## gh38-1 (alpha-mannosidase) in Neurospora crassa [Q7S1L0]

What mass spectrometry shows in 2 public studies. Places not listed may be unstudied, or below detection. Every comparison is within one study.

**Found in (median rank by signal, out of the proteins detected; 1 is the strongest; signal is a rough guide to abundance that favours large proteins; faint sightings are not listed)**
• mycelium; rank 590 of 3600 (1 study)
• conidia; rank 940 of 3600 (1 study)
• cultured cells; rank 1200 of 3600 (1 study)